# scoB Succinyl-CoA:3-ketoacid coenzyme A transferase subunit B, Helicobacter pylori [Q9ZLE4]

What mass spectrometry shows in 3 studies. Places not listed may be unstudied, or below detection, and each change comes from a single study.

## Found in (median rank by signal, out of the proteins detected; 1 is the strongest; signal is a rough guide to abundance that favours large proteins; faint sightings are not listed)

  cultured cells | rank 260 of 1100 (3 studies, 130 to 270)

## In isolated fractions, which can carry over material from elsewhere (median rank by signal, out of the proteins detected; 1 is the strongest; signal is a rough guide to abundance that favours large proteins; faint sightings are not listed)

  cultured cells, shaving supernatant | rank 170 of 800 (1 study)

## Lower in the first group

  trypsin shaving vs no trypsin, 10 min, unfixed cells [shaving supernatant of live Helicobacter pylori strain J99 cells]: 1.6-fold (n=4)
  trypsin shaving vs no trypsin, 20 min, unfixed cells [shaving supernatant of live Helicobacter pylori strain J99 cells]: 1.9-fold (n=4)